**T-complex protein 1 subunit delta (Os02g0332200) in Oryza sativa**

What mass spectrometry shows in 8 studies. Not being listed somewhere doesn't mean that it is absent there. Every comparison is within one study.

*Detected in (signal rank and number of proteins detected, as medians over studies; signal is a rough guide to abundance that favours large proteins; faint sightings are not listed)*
* shoot (Oryza sativa with Rhizoctonia solani) [no. 430 of 4300 (1 study)]
* seed [no. 510 of 6000 (1 study)]
* shoot [no. 470 of 4300 (1 study)]
* seedling [no. 610 of 4200 (1 study)]
* leaf [no. 900 of 7700 (4 studies, 340 to 4100)]
* cultured cells [no. 700 of 1900 (1 study)]

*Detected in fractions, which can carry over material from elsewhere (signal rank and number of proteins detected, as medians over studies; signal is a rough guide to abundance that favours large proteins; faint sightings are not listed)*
* shoot, extracellular vesicles [no. 550 of 3900 (1 study)]
* leaf sheath, plasma membrane [no. 440 of 1900 (1 study)]
* shoot, extracellular vesicles (Oryza sativa with Rhizoctonia solani) [no. 710 of 3300 (1 study)]